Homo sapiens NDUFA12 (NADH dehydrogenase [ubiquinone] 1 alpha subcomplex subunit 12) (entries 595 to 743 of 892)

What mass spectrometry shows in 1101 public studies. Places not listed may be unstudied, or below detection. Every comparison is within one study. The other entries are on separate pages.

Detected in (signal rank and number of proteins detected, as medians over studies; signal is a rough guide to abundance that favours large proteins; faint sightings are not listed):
- pancreatic stroma | rank 3200 of 5300 (1 study)
- U1 cells (Homo sapiens with Human immunodeficiency virus 1) | rank 3500 of 6400 (1 study)
- EOL-1 cells | rank 3400 of 5900 (1 study)
- K029A cells | rank 3500 of 6300 (1 study)
- HPAC cells | rank 3500 of 6100 (1 study)
- UT-7 cells | rank 3400 of 5900 (1 study)
- KURAMOCHI cells | rank 3200 of 5100 (1 study)
- naive pluripotent stem cells | rank 2900 of 4300 (1 study)
- HFFF-TERT fibroblasts | rank 3800 of 6900 (2 studies, 3300 to 4200)
- dermal microvascular endothelial cells | rank 3700 of 6700 (2 studies, 2700 to 4700)
- KG-1a cells | rank 3500 of 6000 (1 study)
- QBI-293 cells | rank 3800 of 7000 (1 study)
- HFFF-TERT fibroblasts (Homo sapiens with Vaccinia virus) | rank 3800 of 6900 (2 studies, 3400 to 4200)
- cultured breast cell line | rank 3800 of 6900 (1 study)
- Capan-2 cells | rank 3200 of 4900 (1 study)
- U-937 cells | rank 3600 of 6100 (4 studies, 1700 to 3900)
- iPSC-derived midbrain progenitor cells | rank 3800 of 6700 (1 study)
- foreskin fibroblasts | rank 3300 of 5100 (2 studies, 2000 to 4600)
- U251 cells | rank 3400 of 5400 (3 studies, 1900 to 4200)
- OVCAR-8 cells | rank 3700 of 6300 (2 studies, 3000 to 4500)
- SKM-1 cells | rank 3600 of 6000 (1 study)
- ovarian clear cell carcinoma cells | rank 3700 of 6100 (1 study)
- RS4;11 cells | rank 3600 of 5800 (1 study)
- COR-L24 cells | rank 4400 of 8500 (1 study)
- HaCaT cells (Homo sapiens with Human alphaherpesvirus 1) | rank 3900 of 6600 (1 study)
- mammary xenograft tumor (Homo sapiens with Mus musculus) | rank 4400 of 8100 (1 study)
- trophectoderm-like cells | rank 4500 of 8600 (1 study)
- ME-1 cells | rank 3700 of 5800 (1 study)
- GP2d cells | rank 3900 of 6200 (1 study)
- iPSC-derived retinal pigment epithelium | rank 4300 of 7600 (1 study)
- MM6 cells | rank 3800 of 5900 (1 study)
- NCI-H1568 cells | rank 4300 of 7200 (1 study)
- tumor | rank 4100 of 6200 (1 study)
- testis | rank 3900 of 5700 (1 study)
- hESC-derived organoids | rank 4500 of 7200 (1 study)
- midbrain organoids | rank 4300 of 6300 (1 study)
- Mono-Mac-6 cells | rank 4200 of 6000 (1 study)
- TIG-3 cells | rank 4500 of 6700 (1 study)
- Hep3B2.1-7 cells | rank 4500 of 6600 (1 study)
- OV81.2 cells | rank 4800 of 7200 (1 study)
- LM2 cells | rank 5100 of 7400 (1 study)

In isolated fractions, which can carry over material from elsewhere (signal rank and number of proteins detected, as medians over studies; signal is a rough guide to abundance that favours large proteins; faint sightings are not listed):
- retina, RIPA buffer extract | rank 250 of 4600 (1 study)
- HEK293T cells, mitochondria | rank 210 of 2800 (3 studies, 190 to 460)
- HCT116 cells, mitochondria | rank 170 of 1900 (2 studies, 160 to 190)
- angular gyrus, Sarkosyl-soluble fraction | rank 270 of 4000 (1 study)
- U2OS cells, mitochondria-enriched membranes | rank 270 of 3900 (1 study)
- induced pluripotent stem cells, mitochondria-enriched membranes | rank 270 of 3300 (1 study)
- K562 cells, mitochondria | rank 270 of 3100 (1 study)
- HEK293 cells, polysome fractions 9-10 | rank 260 of 2900 (1 study)
- myeloma plasma cells, cell surface | rank 220 of 2000 (1 study)
- brain white matter, myelin | rank 340 of 4600 (1 study)
- SK-N-AS cells, plasma membrane | rank 340 of 4400 (1 study)
- skeletal muscle, mitochondria-enriched fraction | rank 180 of 1100 (1 study)
- SK-N-BE(2)-C cells, plasma membrane | rank 390 of 4900 (1 study)
- retinal pigment epithelium, mitochondria-enriched fraction | rank 380 of 4100 (1 study)
- kidney tubulointerstitium, cellular fraction | rank 280 of 2000 (1 study)
- MCF7 cells, membrane and organelle fraction | rank 280 of 1800 (1 study)
- glomerulus, cellular fraction | rank 320 of 2300 (1 study)
- NLF cells, plasma membrane | rank 440 of 4300 (1 study)
- substantia nigra, synaptosomes | rank 220 of 1100 (1 study)
- neuroblastoma xenograft, plasma membrane | rank 440 of 4300 (1 study)
- umbilical vein endothelial cells, mitochondria | rank 370 of 2900 (1 study)
- dermal fibroblasts, extracellular matrix | rank 280 of 1400 (1 study)
- U2OS cells, mitochondrial membranes | rank 460 of 3600 (1 study)
- DOK cells, migrasomes | rank 390 of 2300 (1 study)
- SH-SY5Y cells, cell surface | rank 400 of 2300 (1 study)
- HEK293F cells, microsomes | rank 500 of 3500 (1 study)
- fibroblasts, mitochondria-enriched membranes | rank 480 of 3100 (1 study)
- NCI-H358 tumoroids, extracellular matrix extract | rank 450 of 2500 (1 study)
- Kelly cells, plasma membrane | rank 520 of 3400 (1 study)
- brain, extracellular matrix | rank 320 of 1200 (1 study)
- K562 cells, mitochondria insoluble fraction | rank 480 of 2700 (1 study)
- cerebral cortex, synaptoneurosomes | rank 740 of 5400 (1 study)
- HEK293 cells, mitochondria | rank 740 of 5200 (4 studies, 240 to 1100)
- spinal cord, synaptoneurosomes | rank 810 of 5500 (1 study)
- RPMI 8226 cells, cell surface | rank 680 of 3400 (1 study)
- L363 cells, cell surface | rank 630 of 3000 (1 study)
- HCT116 cells, nucleus | rank 840 of 4700 (1 study)
- AMO-1 cells, cell surface | rank 730 of 3400 (1 study)
- angular gyrus, sarkosyl-insoluble fraction | rank 1100 of 7500 (1 study)
- K562 cells, mitochondria soluble fraction | rank 600 of 2200 (1 study)
- umbilical vein endothelial cells, mitochondria (Homo sapiens with Acinetobacter baumannii) | rank 650 of 2600 (1 study)
- HEK293F cells, sucrose cushion pellet | rank 580 of 2000 (1 study)
- IMR-5 cells, plasma membrane | rank 870 of 4500 (1 study)
- fibroblasts, mitochondria | rank 640 of 2300 (1 study)
- MOLM-13 cells, mitochondria | rank 620 of 2100 (1 study)
- HEK293 cells, polysome fractions 11-20 | rank 660 of 2300 (1 study)
- BV-173 cells, cell surface | rank 690 of 2500 (1 study)
- RPE1 cells, chromatin | rank 970 of 4600 (1 study)
- kidney organoids, extracellular matrix | rank 870 of 3500 (1 study)
- cerebral cortex, microvessels | rank 1100 of 6100 (1 study)
- kidney organoids, cellular fraction | rank 960 of 4100 (1 study)
- HEK293F cells, nucleus | rank 1100 of 5100 (1 study)
- HAP1 cells, mitochondria | rank 820 of 2700 (1 study)
- engineered vascular tissue, soluble extract | rank 1500 of 8100 (1 study)
- NB-EBC1 cells, plasma membrane | rank 1200 of 5000 (1 study)
- iPSC-derived cardiac fibroblast matrix, decellularized extracellular matrix | rank 1300 of 5700 (1 study)
- hippocampus, RIPA buffer extract | rank 1200 of 4200 (1 study)
- SH-SY5Y cells, plasma membrane | rank 1300 of 4600 (1 study)
- NBL-S cells, plasma membrane | rank 1400 of 4800 (1 study)
- engineered vascular tissue, ECM-enriched extract (guanidine) | rank 1900 of 7800 (1 study)

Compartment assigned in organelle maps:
- mitochondrion | U2OS cells, NCI-H1568 cells, NCI-H1975 cells, NCI-H727 cells, Flp-In 293 cells, MRC-5 cells, fibroblasts, HFFF2 cells, liver, HEK293 cells, SGBS adipocytes, THP-1 cells, iNeurons, iPSC-CMs, CFBE41o- cells, A549 cells

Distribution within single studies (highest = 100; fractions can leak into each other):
- SK-BR-3 cells 100, LCC2 cells 77, HCC1569 cells 60, MCF7 cells 57, down to HCC1937 cells 44
- HCC1419 cells 100, MCF7 cells 75, CAL-51 cells 74, MDA-MB-157 cells 72, down to BT-20 cells 48
- hepatocytes 100, Kupffer cells 26, liver sinusoidal endothelial cells 23, hepatic stellate cells 13
- HL-60 cells 100, OCI-AML3 cells 81, MOLM-13 cells 81, MV4-11 cells 76, down to ML-2 cells 21
- TT cells 100, KYSE-270 cells 99, SU.86.86 cells 84, COR-L24 cells 27
- foreskin fibroblasts 100, embryonic stem cells 44, 2102Ep cells 36
- fractions of trophectoderm stem cells: nanovesicles 100, whole 39
- HepG2 cells 100, HuH-1 cells 53, PLC/PRF/5 cells 51, SNU-387 cells 50, down to Hep3B cells 23
- MCF7 cells 100, NCI-H2030 cells 96, BLM cells 93, SK-MEL-2 cells 90, down to LPS141 cells 32
- AsPC-1 cells 100, HPAC cells 81, SW1990 cells 81, PANC-1 cells 79, down to Panc 10.05 cells 15
- HepG2 cells 100, HuH-1 cells 53, PLC/PRF/5 cells 50, SNU-387 cells 50, down to PH5CM-LTb1 cells 20
- NBL-S cells 100, NLF cells 47, SH-SY5Y cells 43
- A2780 cells 100, OVSAHO cells 90, JHOC-5 cells 80, IGROV1 cells 66, down to KURAMOCHI cells 33
- MCF10A cells 100, BT-549 cells 28, MDA-MB-231 cells 3
- fractions of MDA-MB-231 cells: motile vesicles 100, blebbisomes 67, large extracellular vesicles 40, small extracellular vesicles 3

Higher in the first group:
- 6 Gy irradiation (48 h) vs untreated, in PBRM1 knockout cells [human 1BR3-hTERT immortalized fibroblasts]: 1.5x (n=2)
- dexamethasone (1 µM, 48 h) vs untreated [human A549 lung adenocarcinoma cells]: 1.6x (n=4)
- osteogenic induction for 14 days vs growth medium (day 0), mock control cells [human ASC/TERT1 adipose-derived mesenchymal stem cells carrying an empty vector]: 3x (n=3)
- osteogenic induction for 14 days vs growth medium (day 0), control shRNA cells [human ASC/TERT1 adipose-derived mesenchymal stem cells carrying a control shRNA vector]: 3.4x (n=3)
- HIV-1 and SARS-CoV-2 co-infection vs mock [primary human brain astrocytes cultured from healthy cortical tissue]: 1.3x (n=3)
- adipogenic differentiation (14 days) vs undifferentiated [human bone marrow-derived mesenchymal stromal cells expanded in culture]: 3x (n=5)
- cortical organoids (IDMA medium) vs undifferentiated iPSCs [10-week cortical organoids differentiated from human induced pluripotent stem cells vs human induced pluripotent stem cells (UCLiOO017-A-1 line)]: 3.6x (n=3)
- cortical organoids (BrainPhys medium) vs undifferentiated iPSCs [10-week cortical organoids differentiated from human induced pluripotent stem cells vs human induced pluripotent stem cells (UCLiOO017-A-1 line)]: 4.9x (n=3)
- rosiglitazone vs solvent control [adipocytes differentiated in culture from stromal vascular fraction cells of human subcutaneous adipose tissue]: 2.2x (n=7)
- YRDC knockdown vs control knockdown, both in high threonine medium [human GSC456 glioblastoma stem cells]: 1.7x (n=4)
- BRG1 knockout after 8 months vs early time point [human HCT116 colorectal cancer cells]: 1.6x (n=2)
- E326K GCase overexpression vs empty vector [human Flp-In T-REx HEK293 cells inducibly expressing V5-FLAG-tagged GCase or empty vector]: 2.1x (n=2)
- alternative oxidase expression vs none, in COX4I1/COX4I2 knockout cells [human HEK293 cells]: 8.5x (n=3, technical repeats)
- alternative oxidase expression vs none, in COX6B1 knockout cells [human HEK293 cells]: 4.9x (n=3, technical repeats)
- AOX expression in COX6B1 knockout vs COX6B1 knockout [human HEK293 cells]: 3x (n=3)
- cPDS vs untreated [human HEK293T cells]: 1.5x (n=5)
- high-dose deoxynivalenol vs DMSO vehicle [differentiated human HepaRG hepatocyte-like cells]: 2.3x (n=4)
- day 12 of HC3X differentiation vs day 0 undifferentiated [human induced pluripotent stem cells undergoing hepatogenic differentiation]: 2x (n=4)
- day 20 of HC3X differentiation vs day 0 undifferentiated [human induced pluripotent stem cells undergoing hepatogenic differentiation]: 2.3x (n=4)
- Torin2 (24 h) vs DMSO [human HMC3 microglial cells]: 1.5x (n=3)
- replicative senescent vs proliferative, both ATP-supplemented [NP-40-insoluble fraction of human IMR90 lung fibroblasts]: 1.7x (n=4)
- Ngn2-induced neurons (18 days) vs hiPSCs [human hiPSC-derived Ngn2-induced neurons vs human hiPSCs]: 4.3x (n=2)
- day 6 vs day 0 of neuronal differentiation [H9 human embryonic stem cells differentiating into induced neurons by NGN2 induction]: 1.4x (n=2)
- day 8 vs day 0 of neuronal differentiation [H9 human embryonic stem cells differentiating into induced neurons by NGN2 induction]: 1.8x (n=2)
- day 10 vs day 0 of neuronal differentiation [H9 human embryonic stem cells differentiating into induced neurons by NGN2 induction]: 2x (n=2)
- day 12 vs day 0 of neuronal differentiation [H9 human embryonic stem cells differentiating into induced neurons by NGN2 induction]: 2.2x (n=2)
- day 40 neurons vs undifferentiated iPSCs [human iPSC-derived NGN2-induced glial-free excitatory neurons (igNeurons) differentiated from iPSCs]: 2.2x (n=3)
- day 7 of neuronal induction vs undifferentiated iPSCs [human iPSC-derived cells carrying doxycycline-inducible NGN2, cultured feeder-free]: 2.3x (n=3)
- day 14 of neuronal induction vs undifferentiated iPSCs [human iPSC-derived cells carrying doxycycline-inducible NGN2, cultured feeder-free]: 2.7x (n=3)
- day 60 vs day 5 of maturation, wild type [human iPSC-derived cardiomyocytes]: 3.8x (n=3)
- day 17 of differentiation vs day 0 [human induced pluripotent stem cells differentiated into keratinocytes in culture]: 1.5x (n=5)
- day 7 of neuronal differentiation vs undifferentiated iPSCs [human KOLF2.1J iPSCs differentiated into neurons in culture]: 2.7x (n=5)